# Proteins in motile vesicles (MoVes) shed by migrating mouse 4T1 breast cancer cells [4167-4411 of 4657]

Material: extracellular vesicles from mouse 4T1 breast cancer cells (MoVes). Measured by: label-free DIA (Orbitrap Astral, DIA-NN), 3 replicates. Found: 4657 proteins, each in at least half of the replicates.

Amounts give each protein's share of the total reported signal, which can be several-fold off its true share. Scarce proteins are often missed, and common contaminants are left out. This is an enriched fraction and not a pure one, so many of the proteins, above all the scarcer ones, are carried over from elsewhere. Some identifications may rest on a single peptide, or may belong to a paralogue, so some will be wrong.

| rank | gene | description | share (ppm) | detected in | usual location |
| --- | --- | --- | --- | --- | --- |
| 4167 | Mon1b | Vacuolar fusion protein MON1 homolog B | 4.2 | 3/3 |  |
| 4168 | Prpf38b | Pre-mRNA-splicing factor 38B | 4.2 | 3/3 | nucleus |
| 4169 | Arpp19 | cAMP-regulated phosphoprotein 19 | 4.2 | 3/3 | cytoplasm |
| 4170 | Mtmr10 | Myotubularin-related protein 10 | 4.2 | 2/3 |  |
| 4171 | Dhx36 | ATP-dependent DNA/RNA helicase DHX36 | 4.2 | 2/3 | nucleus and cytoplasm |
| 4172 | Rab3gap1 | Rab3 GTPase-activating protein catalytic subunit | 4.2 | 3/3 | cytoplasm and endoplasmic reticulum |
| 4173 | Lsm1 | U6 snRNA-associated Sm-like protein LSm1 | 4.2 | 3/3 | cytoplasm and p-body |
| 4174 | Slc31a2 | Protein SLC31A2 | 4.2 | 3/3 | membrane and cytoplasmic vesicle membrane |
| 4175 | Tmem68 | DGAT1/2-independent enzyme synthesizing storage lipids | 4.2 | 2/3 | endoplasmic reticulum |
| 4176 | Nipa1 | Magnesium transporter NIPA1 | 4.1 | 2/3 | cell membrane and early endosome |
| 4177 | Slc10a7 | Sodium/bile acid cotransporter 7 | 4.1 | 3/3 | cell membrane and endoplasmic reticulum |
| 4178 | Wnk1 | Serine/threonine-protein kinase WNK1 | 4.1 | 2/3 | cytoplasm and nucleus |
| 4179 | Sec13 | Protein SEC13 homolog | 4.1 | 3/3 | cytoplasmic vesicle and copii-coated vesicle membrane |
| 4180 | Dll4 | Delta-like protein 4 | 4.1 | 2/3 | cell membrane |
| 4181 | Unc119b | Protein unc-119 homolog B | 4.1 | 3/3 | cell projection and cilium |
| 4182 | Fblim1 | Filamin-binding LIM protein 1 | 4.1 | 3/3 | cell junction and focal adhesion |
| 4183 | Snrnp70 | U1 small nuclear ribonucleoprotein 70 kDa | 4.1 | 2/3 | nucleus and nucleoplasm |
| 4184 | Cmas | N-acylneuraminate cytidylyltransferase | 4.1 | 2/3 | nucleus |
| 4185 | Hax1 | HCLS1-associated protein X-1 | 4.1 | 3/3 | mitochondrion and endoplasmic reticulum |
| 4186 | Tardbp | TAR DNA-binding protein 43 | 4.1 | 3/3 | nucleus and cytoplasm |
| 4187 | Ptrhd1 | Putative peptidyl-tRNA hydrolase PTRHD1 | 4.1 | 3/3 |  |
| 4188 | Ppm1f | Protein phosphatase 1F | 4.1 | 2/3 |  |
| 4189 | Ormdl1 | ORM1-like protein 1 | 4.1 | 2/3 | endoplasmic reticulum |
| 4190 | Adam8 | Disintegrin and metalloproteinase domain-containing protein 8 | 4 | 2/3 | membrane |
| 4191 | Mpp7 | MAGUK p55 subfamily member 7 | 4 | 3/3 | membrane and lateral cell membrane |
| 4192 | Commd3 | COMM domain-containing protein 3 | 4 | 3/3 | cytoplasm and nucleus |
| 4193 | Parp9 | Protein mono-ADP-ribosyltransferase PARP9 | 4 | 2/3 | cytoplasm and cytosol |
| 4194 | Dgcr2 | Integral membrane protein DGCR2/IDD | 4 | 2/3 | membrane |
| 4195 | Kyat1 | Kynurenine--oxoglutarate transaminase 1 | 4 | 2/3 | cytoplasm and cytosol |
| 4196 | Ppih | Peptidyl-prolyl cis-trans isomerase H | 4 | 2/3 | nucleus and cytoplasm |
| 4197 | Tcp11l1 | T-complex protein 11-like protein 1 | 4 | 2/3 |  |
| 4198 | Gstz1 | Maleylacetoacetate isomerase | 4 | 3/3 | cytoplasm |
| 4199 | Snx4 | Sorting nexin-4 | 4 | 3/3 | early endosome and early endosome membrane |
| 4200 | Tns4 | Tensin-4 | 4 | 3/3 | cell junction and focal adhesion |
| 4201 | Sf3a1 | Splicing factor 3A subunit 1 | 4 | 2/3 | nucleus |
| 4202 | B3gnt7 | UDP-GlcNAc:betaGal beta-1,3-N-acetylglucosaminyltransferase 7 | 4 | 3/3 | Golgi |
| 4203 | Rgs19 | Regulator of G-protein signaling 19 | 4 | 3/3 | membrane |
| 4204 | Fibp | Acidic fibroblast growth factor intracellular-binding protein | 4 | 3/3 | nucleus and endomembrane system |
| 4205 | Ubfd1 | Ubiquitin domain-containing protein UBFD1 | 4 | 3/3 |  |
| 4206 | St7 | Suppressor of tumorigenicity 7 protein | 4 | 3/3 | membrane |
| 4207 | Acad11 | Acyl-CoA dehydrogenase family member 11 | 4 | 2/3 | peroxisome and mitochondrion |
| 4208 | Q9CWB7 | Glutaredoxin-like protein C5orf63 homolog | 4 | 3/3 |  |
| 4209 | Mical3 | [F-actin]-monooxygenase MICAL3 | 3.9 | 2/3 | cytoplasm and cell cortex |
| 4210 | Fntb | Protein farnesyltransferase subunit beta | 3.9 | 2/3 |  |
| 4211 | Amacr | Alpha-methylacyl-CoA racemase | 3.9 | 3/3 | peroxisome and mitochondrion |
| 4212 | Parp12 | Protein mono-ADP-ribosyltransferase PARP12 | 3.9 | 2/3 | nucleus and Golgi |
| 4213 | Cdca3 | Cell division cycle-associated protein 3 | 3.9 | 2/3 | cytoplasm and cytosol |
| 4214 | Pdp1 | [Pyruvate dehydrogenase [acetyl-transferring]]-phosphatase 1, mitochondrial | 3.9 | 2/3 | mitochondrion |
| 4215 | B3galnt2 | UDP-GalNAc:beta-1,3-N-acetylgalactosaminyltransferase 2 | 3.9 | 3/3 | Golgi and endoplasmic reticulum |
| 4216 | Aspscr1 | Tether containing UBX domain for GLUT4 | 3.9 | 2/3 | endomembrane system and endoplasmic reticulum |
| 4217 | Pter | N-acetyltaurine hydrolase | 3.9 | 3/3 | cytoplasm and cytosol |
| 4218 | Phpt1 | 14 kDa phosphohistidine phosphatase | 3.9 | 3/3 | cytoplasm |
| 4219 | Tomm34 | Mitochondrial import receptor subunit TOM34 | 3.9 | 3/3 | cytoplasm and mitochondrion |
| 4220 | Atrx | Transcriptional regulator ATRX | 3.9 | 2/3 | nucleus and chromosome |
| 4221 | Nup107 | Nuclear pore complex protein Nup107 | 3.9 | 3/3 | nucleus and nuclear pore complex |
| 4222 | Serbp1 | SERPINE1 mRNA-binding protein 1 | 3.9 | 3/3 | cytoplasm and nucleus |
| 4223 | Yipf2 | Protein YIPF2 | 3.9 | 2/3 | Golgi and late endosome membrane |
| 4224 | Skic8 | Superkiller complex protein 8 | 3.8 | 2/3 | nucleus and cytoplasm |
| 4225 | Zfand1 | AN1-type zinc finger protein 1 | 3.8 | 2/3 | cytoplasm and stress granule |
| 4226 | Ehbp1 | EH domain-binding protein 1 | 3.8 | 2/3 | cytoplasm and membrane |
| 4227 | Usp32 | Ubiquitin carboxyl-terminal hydrolase 32 | 3.8 | 2/3 | Golgi |
| 4228 | Ttc39c | Tetratricopeptide repeat protein 39C | 3.8 | 2/3 |  |
| 4229 | Fhip2a | FHF complex subunit HOOK interacting protein 2A | 3.8 | 2/3 |  |
| 4230 | Parp1 | Poly [ADP-ribose] polymerase 1 | 3.8 | 3/3 | chromosome and nucleus |
| 4231 | Neu3 | Sialidase-3 | 3.8 | 3/3 | cell membrane and membrane |
| 4232 | Ybx3 | Y-box-binding protein 3 | 3.8 | 2/3 | cytoplasm and nucleus |
| 4233 | Atg7 | Ubiquitin-like modifier-activating enzyme ATG7 | 3.8 | 3/3 | cytoplasm and preautophagosomal structure |
| 4234 | Naa20 | N-alpha-acetyltransferase 20 | 3.8 | 3/3 | cytoplasm and nucleus |
| 4235 | Lrig2 | Leucine-rich repeats and immunoglobulin-like domains protein 2 | 3.8 | 3/3 | cell membrane and cytoplasm |
| 4236 | Ube2o | (E3-independent) E2 ubiquitin-conjugating enzyme UBE2O | 3.8 | 2/3 | cytoplasm and nucleus |
| 4237 | Abhd17a | Alpha/beta hydrolase domain-containing protein 17A | 3.7 | 3/3 | cell membrane and endosome membrane |
| 4238 | Arhgef39 | Rho guanine nucleotide exchange factor 39 | 3.7 | 3/3 | cell membrane |
| 4239 | Tgfbi | Transforming growth factor-beta-induced protein ig-h3 | 3.7 | 3/3 | secreted and extracellular space |
| 4240 | Ap1s3 | AP-1 complex subunit sigma-3 | 3.7 | 3/3 | Golgi and cytoplasmic vesicle membrane |
| 4241 | Nagk | N-acetyl-D-glucosamine kinase | 3.7 | 3/3 |  |
| 4242 | Map2k1 | Dual specificity mitogen-activated protein kinase kinase 1 | 3.7 | 2/3 | cytoplasm and cytoskeleton |
| 4243 | Nup188 | Nucleoporin NUP188 | 3.7 | 2/3 | nucleus and nuclear pore complex |
| 4244 | Commd10 | COMM domain-containing protein 10 | 3.7 | 2/3 | cytoplasm and nucleus |
| 4245 | Metrnl | Meteorin-like protein | 3.7 | 2/3 | secreted |
| 4246 | Ctr9 | RNA polymerase-associated protein CTR9 homolog | 3.7 | 3/3 | nucleus |
| 4247 | Cmip | C-Maf-inducing protein | 3.7 | 3/3 | nucleus and cytoplasm |
| 4248 | Glul | Glutamine synthetase | 3.6 | 2/3 | cytoplasm and cytosol |
| 4249 | Zfand6 | AN1-type zinc finger protein 6 | 3.6 | 2/3 | cytoplasm |
| 4250 | Eef1akmt1 | EEF1A lysine methyltransferase 1 | 3.6 | 3/3 | cytoplasm |
| 4251 | Ube2h | Ubiquitin-conjugating enzyme E2 H | 3.6 | 2/3 |  |
| 4252 | Srd5a3 | Polyprenal reductase | 3.6 | 2/3 | endoplasmic reticulum |
| 4253 | Anapc7 | Anaphase-promoting complex subunit 7 | 3.6 | 2/3 | cytoplasm and cytoskeleton |
| 4254 | Rnf170 | E3 ubiquitin-protein ligase RNF170 | 3.6 | 2/3 | endoplasmic reticulum |
| 4255 | Dctn4 | Dynactin subunit 4 | 3.6 | 2/3 | cytoplasm and cytoskeleton |
| 4256 | Dab2ip | Disabled homolog 2-interacting protein | 3.6 | 3/3 | cytoplasm and cell membrane |
| 4257 | Ric8a | Chaperone Ric-8A | 3.6 | 3/3 | cytoplasm and cell cortex |
| 4258 | Nemf | Ribosome quality control complex subunit NEMF | 3.5 | 2/3 | cytoplasm and cytosol |
| 4259 | Abcd1 | ATP-binding cassette sub-family D member 1 | 3.5 | 2/3 | peroxisome and mitochondrion |
| 4260 | Mob2 | MOB kinase activator 2 | 3.5 | 3/3 | nucleus and cytoplasm |
| 4261 | Acbd6 | Acyl-CoA-binding domain-containing protein 6 | 3.5 | 2/3 | cytoplasm and nucleus |
| 4262 | Wipi2 | WD repeat domain phosphoinositide-interacting protein 2 | 3.5 | 2/3 | preautophagosomal structure membrane |
| 4263 | Armt1 | Damage-control phosphatase ARMT1 | 3.5 | 3/3 |  |
| 4264 | Rbm8a | RNA-binding protein 8A | 3.5 | 3/3 | nucleus and cytoplasm |
| 4265 | Padi2 | Protein-arginine deiminase type-2 | 3.5 | 2/3 | cytoplasm |
| 4266 | Cdc42bpg | Serine/threonine-protein kinase MRCK gamma | 3.5 | 2/3 | cytoplasm |
| 4267 | Dennd1a | DENN domain-containing protein 1A | 3.5 | 2/3 | cytoplasmic vesicle and clathrin-coated vesicle membrane |
| 4268 | Smg8 | Nonsense-mediated mRNA decay factor SMG8 | 3.5 | 3/3 |  |
| 4269 | Mvk | Mevalonate kinase | 3.5 | 3/3 | cytoplasm and peroxisome |
| 4270 | Ikbkb | Inhibitor of nuclear factor kappa-B kinase subunit beta | 3.5 | 2/3 | cytoplasm and nucleus |
| 4271 | Sdc2 | Syndecan-2 | 3.5 | 2/3 | membrane |
| 4272 | Gale | UDP-glucose 4-epimerase | 3.5 | 2/3 |  |
| 4273 | Ubl7 | Ubiquitin-like protein 7 | 3.5 | 3/3 |  |
| 4274 | Arih1 | E3 ubiquitin-protein ligase ARIH1 | 3.5 | 3/3 | cytoplasm and nucleus |
| 4275 | Igf2bp2 | Insulin-like growth factor 2 mRNA-binding protein 2 | 3.5 | 3/3 | nucleus and cytoplasm |
| 4276 | Isy1 | Pre-mRNA-splicing factor ISY1 homolog | 3.5 | 2/3 | nucleus |
| 4277 | Cdc42ep1 | Cdc42 effector protein 1 | 3.5 | 3/3 | endomembrane system and cytoplasm |
| 4278 | Mettl26 | Methyltransferase-like 26 | 3.5 | 2/3 |  |
| 4279 | Fam83f | Protein FAM83F | 3.5 | 3/3 | cell membrane |
| 4280 | Rassf1 | Ras association domain-containing protein 1 | 3.4 | 2/3 | cytoplasm and cytoskeleton |
| 4281 | Ubb | Polyubiquitin-B | 3.4 | 2/3 | cytoplasm and nucleus |
| 4282 | Tex30 | Testis-expressed protein 30 | 3.4 | 2/3 |  |
| 4283 | Setd6 | N-lysine methyltransferase SETD6 | 3.4 | 2/3 | nucleus |
| 4284 | Clasp2 | CLIP-associating protein 2 | 3.4 | 3/3 | cytoplasm and cytoskeleton |
| 4285 | Pear1 | Platelet endothelial aggregation receptor 1 | 3.4 | 3/3 | cell membrane and cell projection |
| 4286 | Dnhd1 | Dynein heavy chain domain-containing protein 1 | 3.4 | 3/3 | cell projection and cilium |
| 4287 | Bcam | Basal cell adhesion molecule | 3.4 | 3/3 | cell membrane |
| 4288 | Tcerg1 | Transcription elongation regulator 1 | 3.4 | 3/3 | nucleus |
| 4289 | Nudcd3 | NudC domain-containing protein 3 | 3.4 | 3/3 |  |
| 4290 | Elovl6 | Very long chain fatty acid elongase 6 | 3.4 | 3/3 | endoplasmic reticulum |
| 4291 | Commd2 | COMM domain-containing protein 2 | 3.4 | 3/3 | cytoplasm |
| 4292 | Mterf1b | Transcription termination factor 1b, mitochondrial | 3.4 | 3/3 | mitochondrion |
| 4293 | P3h2 | Prolyl 3-hydroxylase 2 | 3.4 | 2/3 | endoplasmic reticulum and sarcoplasmic reticulum |
| 4294 | Ifi202 | Interferon-activable protein 202 | 3.4 | 2/3 | cytoplasm and nucleus |
| 4295 | Nolc1 | Nucleolar and coiled-body phosphoprotein 1 | 3.4 | 2/3 | nucleus and nucleolus |
| 4296 | Pfkfb2 | 6-phosphofructo-2-kinase/fructose-2,6-bisphosphatase 2 | 3.4 | 3/3 |  |
| 4297 | Ncbp1 | Nuclear cap-binding protein subunit 1 | 3.3 | 2/3 | nucleus and cytoplasm |
| 4298 | Rap2a | Ras-related protein Rap-2a | 3.3 | 3/3 | midbody and cell projection |
| 4299 | Slc52a2 | Solute carrier family 52, riboflavin transporter, member 2 | 3.3 | 3/3 | cell membrane |
| 4300 | Tiam1 | Rho guanine nucleotide exchange factor TIAM1 | 3.3 | 3/3 | cell junction and cell membrane |
| 4301 | Stk11 | Serine/threonine-protein kinase STK11 | 3.3 | 2/3 | nucleus and cytoplasm |
| 4302 | Fmr1 | Fragile X messenger ribonucleoprotein 1 | 3.3 | 3/3 | cytoplasm and cytoplasmic ribonucleoprotein granule |
| 4303 | Xrcc6 | X-ray repair cross-complementing protein 6 | 3.3 | 2/3 | nucleus and chromosome |
| 4304 | Zdhhc17 | Palmitoyltransferase ZDHHC17 | 3.3 | 3/3 | Golgi and cytoplasmic vesicle membrane |
| 4305 | Rnf114 | E3 ubiquitin-protein ligase RNF114 | 3.3 | 2/3 | cytoplasm and nucleus |
| 4306 | Dock1 | Dedicator of cytokinesis protein 1 | 3.3 | 3/3 | cytoplasm and membrane |
| 4307 | Mapk9 | Mitogen-activated protein kinase 9 | 3.3 | 3/3 | cytoplasm and nucleus |
| 4308 | Nrbp1 | Nuclear receptor-binding protein | 3.3 | 2/3 | cytoplasm and cell cortex |
| 4309 | Cmpk2 | UMP-CMP kinase 2, mitochondrial | 3.3 | 2/3 | mitochondrion |
| 4310 | Hcfc1 | Host cell factor 1 | 3.3 | 3/3 | nucleus and cytoplasm |
| 4311 | Ctu2 | Cytoplasmic tRNA 2-thiolation protein 2 | 3.3 | 3/3 | cytoplasm |
| 4312 | Pmvk | Phosphomevalonate kinase | 3.3 | 2/3 | cytoplasm and cytosol |
| 4313 | Zyx | Zyxin | 3.3 | 3/3 | cytoplasm and cytoskeleton |
| 4314 | Lypd3 | Ly6/PLAUR domain-containing protein 3 | 3.2 | 3/3 | cell membrane |
| 4315 | Rab6b | Ras-related protein Rab-6B | 3.2 | 3/3 | Golgi and endoplasmic reticulum |
| 4316 | Lrrfip2 | Leucine-rich repeat flightless-interacting protein 2 | 3.2 | 3/3 |  |
| 4317 | Q91WE4 | UPF0729 protein C18orf32 homolog | 3.2 | 2/3 | endoplasmic reticulum and lipid droplet |
| 4318 | Tgfb1 | Transforming growth factor beta-1 proprotein | 3.2 | 3/3 | secreted and extracellular space |
| 4319 | Nub1 | NEDD8 ultimate buster 1 | 3.2 | 3/3 | nucleus |
| 4320 | Plekha2 | Pleckstrin homology domain-containing family A member 2 | 3.2 | 3/3 | cytoplasm and cell membrane |
| 4321 | Sh3glb2 | Endophilin-B2 | 3.2 | 2/3 | cytoplasm |
| 4322 | Qrich1 | Transcriptional regulator QRICH1 | 3.2 | 3/3 | nucleus and cytoplasm |
| 4323 | Q3UE31 | Uncharacterized protein KIAA0930 homolog | 3.2 | 2/3 |  |
| 4324 | Sh3bp2 | SH3 domain-binding protein 2 | 3.2 | 2/3 |  |
| 4325 | Ufc1 | Ubiquitin-fold modifier-conjugating enzyme 1 | 3.2 | 2/3 |  |
| 4326 | Prss27 | Serine protease 27 | 3.2 | 2/3 | secreted |
| 4327 | Cdca8 | Borealin | 3.2 | 3/3 | nucleus and nucleolus |
| 4328 | Snapin | SNARE-associated protein Snapin | 3.2 | 3/3 | membrane and cytoplasm |
| 4329 | Cdk5 | Cyclin-dependent kinase 5 | 3.2 | 2/3 | nucleus and cytoplasm |
| 4330 | Pdgfb | Platelet-derived growth factor subunit B | 3.2 | 2/3 | secreted |
| 4331 | Q8K207 | Uncharacterized protein C1orf21 homolog | 3.2 | 2/3 |  |
| 4332 | Samd9l | Sterile alpha motif domain-containing protein 9-like | 3.2 | 2/3 | early endosome and mitochondrion |
| 4333 | Npnt | Nephronectin | 3.2 | 3/3 | secreted and extracellular space |
| 4334 | Aimp2 | Aminoacyl tRNA synthase complex-interacting multifunctional protein 2 | 3.2 | 3/3 | cytoplasm and cytosol |
| 4335 | Coq8b | Atypical kinase COQ8B, mitochondrial | 3.1 | 2/3 | mitochondrion and cytoplasm |
| 4336 | Seh1l | Nucleoporin SEH1 | 3.1 | 2/3 | chromosome and centromere |
| 4337 | Cyb561d2 | Transmembrane reductase CYB561D2 | 3.1 | 3/3 | endoplasmic reticulum and cytoplasmic vesicle membrane |
| 4338 | Hoga1 | 4-hydroxy-2-oxoglutarate aldolase, mitochondrial | 3.1 | 2/3 | mitochondrion |
| 4339 | Zng1 | Zinc-regulated GTPase metalloprotein activator 1 | 3.1 | 3/3 | nucleus |
| 4340 | Get4 | Golgi to ER traffic protein 4 homolog | 3.1 | 2/3 | cytoplasm and cytosol |
| 4341 | Eepd1 | Endonuclease/exonuclease/phosphatase family domain-containing protein 1 | 3.1 | 2/3 |  |
| 4342 | Rpa1 | Replication protein A 70 kDa DNA-binding subunit | 3.1 | 2/3 | nucleus and pml body |
| 4343 | Xiap | E3 ubiquitin-protein ligase XIAP | 3.1 | 2/3 | cytoplasm and nucleus |
| 4344 | Eif4e2 | Eukaryotic translation initiation factor 4E type 2 | 3.1 | 3/3 | cytoplasm and p-body |
| 4345 | Tsc22d1 | TSC22 domain family protein 1 | 3.1 | 2/3 | cytoplasm and nucleus |
| 4346 | Plek2 | Pleckstrin-2 | 3.1 | 3/3 | cell projection and lamellipodium membrane |
| 4347 | Srpk2 | SRSF protein kinase 2 | 3.1 | 2/3 | cytoplasm and nucleus |
| 4348 | Tlcd4 | TLC domain-containing protein 4 | 3.1 | 2/3 | membrane |
| 4349 | Igbp1 | Immunoglobulin-binding protein 1 | 3.1 | 3/3 | cytoplasm |
| 4350 | Ldlrap1 | Low density lipoprotein receptor adapter protein 1 | 3.1 | 3/3 | cytoplasm |
| 4351 | Prpsap2 | Phosphoribosyl pyrophosphate synthase-associated protein 2 | 3.1 | 2/3 |  |
| 4352 | Prrg4 | Transmembrane gamma-carboxyglutamic acid protein 4 | 3.1 | 3/3 | endoplasmic reticulum and cell membrane |
| 4353 | Lztfl1 | Leucine zipper transcription factor-like protein 1 | 3.1 | 3/3 | cytoplasm |
| 4354 | Tmsb10 | Thymosin beta-10 | 3.1 | 3/3 | cytoplasm and cytoskeleton |
| 4355 | Ptbp3 | Polypyrimidine tract-binding protein 3 | 3.1 | 2/3 |  |
| 4356 | Klhl22 | Kelch-like protein 22 | 3.1 | 2/3 | cytoplasm and cytosol |
| 4357 | Gnpnat1 | Glucosamine 6-phosphate N-acetyltransferase | 3 | 3/3 | Golgi and endosome membrane |
| 4358 | Reps1 | RalBP1-associated Eps domain-containing protein 1 | 3 | 2/3 | membrane and clathrin-coated pit |
| 4359 | Bcl2l13 | Bcl-2-like protein 13 | 3 | 2/3 | mitochondrion |
| 4360 | Pclaf | PCNA-associated factor | 3 | 3/3 | nucleus and cytoplasm |
| 4361 | Frem1 | FRAS1-related extracellular matrix protein 1 | 3 | 2/3 | secreted and extracellular space |
| 4362 | Pfn3 | Profilin-3 | 3 | 2/3 | cytoplasm and cytoskeleton |
| 4363 | Q9D9H8 | Mitochondrial protein C2orf69 homolog | 3 | 3/3 | mitochondrion |
| 4364 | Coa6 | Cytochrome c oxidase assembly factor 6 homolog | 3 | 2/3 | mitochondrion |
| 4365 | Nbeal2 | Neurobeachin-like protein 2 | 3 | 2/3 | endoplasmic reticulum |
| 4366 | Dtd2 | D-aminoacyl-tRNA deacylase 2 | 3 | 2/3 | cytoplasm |
| 4367 | Rnf123 | E3 ubiquitin-protein ligase RNF123 | 3 | 3/3 | cytoplasm |
| 4368 | Hif1an | Hypoxia-inducible factor 1-alpha inhibitor | 3 | 3/3 | nucleus and cytoplasm |
| 4369 | Cd99l2 | CD99 antigen-like protein 2 | 3 | 2/3 | cell membrane and cell junction |
| 4370 | Tomm70 | Mitochondrial import receptor subunit TOM70 | 3 | 3/3 | mitochondrion |
| 4371 | S100a6 | Protein S100-A6 | 3 | 3/3 | nucleus and cytoplasm |
| 4372 | Pnkp | Bifunctional polynucleotide phosphatase/kinase | 3 | 2/3 | nucleus |
| 4373 | Scd2 | Stearoyl-CoA desaturase 2 | 3 | 2/3 | endoplasmic reticulum and microsome membrane |
| 4374 | Slc22a21 | Solute carrier family 22 member 21 | 3 | 2/3 | peroxisome |
| 4375 | Mms19 | MMS19 nucleotide excision repair protein homolog | 3 | 2/3 | nucleus and cytoplasm |
| 4376 | Rhpn2 | Rhophilin-2 | 3 | 3/3 | cytoplasm and perinuclear region |
| 4377 | Cd5 | T-cell surface glycoprotein CD5 | 3 | 2/3 | cell membrane |
| 4378 | Irf3 | Interferon regulatory factor 3 | 2.9 | 2/3 | cytoplasm and nucleus |
| 4379 | Gpsm2 | G-protein-signaling modulator 2 | 2.9 | 2/3 | cytoplasm and cell cortex |
| 4380 | Rbfox2 | RNA binding protein fox-1 homolog 2 | 2.9 | 2/3 | nucleus and cytoplasm |
| 4381 | Vnn1 | Pantetheinase | 2.9 | 3/3 | cell membrane |
| 4382 | Dtx2 | Probable E3 ubiquitin-protein ligase DTX2 | 2.9 | 2/3 | cytoplasm and nucleus |
| 4383 | Vrk1 | Serine/threonine-protein kinase VRK1 | 2.9 | 2/3 | nucleus and cytoplasm |
| 4384 | Fbxo3 | F-box only protein 3 | 2.9 | 3/3 | nucleus |
| 4385 | Pin1 | Peptidyl-prolyl cis-trans isomerase NIMA-interacting 1 | 2.9 | 2/3 | nucleus and cytoplasm |
| 4386 | Dynlt1 | Dynein light chain Tctex-type 1 | 2.9 | 2/3 | Golgi and cytoplasm |
| 4387 | Ccl20 | C-C motif chemokine 20 | 2.9 | 3/3 | secreted |
| 4388 | Nle1 | Notchless protein homolog 1 | 2.9 | 2/3 | nucleus and nucleolus |
| 4389 | Srsf1 | Serine/arginine-rich splicing factor 1 | 2.8 | 2/3 | cytoplasm and nucleus |
| 4390 | Elp2 | Elongator complex protein 2 | 2.8 | 3/3 | cytoplasm and nucleus |
| 4391 | Tbc1d2 | TBC1 domain family member 2A | 2.8 | 2/3 | cytoplasm and cytoplasmic vesicle |
| 4392 | Rps26 | Small ribosomal subunit protein eS26 | 2.8 | 2/3 | cytoplasm and cytosol |
| 4393 | Apip | Methylthioribulose-1-phosphate dehydratase | 2.8 | 2/3 | cytoplasm |
| 4394 | Edf1 | Endothelial differentiation-related factor 1 | 2.8 | 2/3 | cytoplasm and nucleus |
| 4395 | Klhdc8a | Kelch domain-containing protein 8A | 2.8 | 2/3 |  |
| 4396 | Nek9 | Serine/threonine-protein kinase Nek9 | 2.8 | 2/3 | cytoplasm and nucleus |
| 4397 | Arrb2 | Beta-arrestin-2 | 2.8 | 2/3 | cytoplasm and nucleus |
| 4398 | Sgpp1 | Sphingosine-1-phosphate phosphatase 1 | 2.8 | 2/3 | endoplasmic reticulum and cell membrane |
| 4399 | Ewsr1 | RNA-binding protein EWS | 2.8 | 3/3 | nucleus and cytoplasm |
| 4400 | Ecpas | Proteasome adapter and scaffold protein ECM29 | 2.8 | 2/3 | endoplasmic reticulum and endosome |
| 4401 | Sf3b5 | Splicing factor 3B subunit 5 | 2.8 | 3/3 | nucleus |
| 4402 | Nudt4 | Diphosphoinositol polyphosphate phosphohydrolase 2 | 2.8 | 2/3 | cytoplasm |
| 4403 | Tpp1 | Tripeptidyl-peptidase 1 | 2.8 | 2/3 | lysosome and melanosome |
| 4404 | Plekhh3 | Pleckstrin homology domain-containing family H member 3 | 2.8 | 2/3 |  |
| 4405 | Trmt2b | tRNA (uracil-5-)-methyltransferase homolog B | 2.8 | 2/3 | mitochondrion |
| 4406 | Ifrd1 | Interferon-related developmental regulator 1 | 2.8 | 2/3 |  |
| 4407 | Serpina6 | Corticosteroid-binding globulin | 2.8 | 2/3 | secreted |
| 4408 | Focad | Focadhesin | 2.7 | 3/3 | cell junction and focal adhesion |
| 4409 | Dop1b | Protein DOP1B | 2.7 | 2/3 | early endosome membrane and Golgi |
| 4410 | Tacc3 | Transforming acidic coiled-coil-containing protein 3 | 2.7 | 3/3 | cytoplasm and cytoskeleton |
| 4411 | Deptor | DEP domain-containing mTOR-interacting protein | 2.7 | 2/3 | lysosome |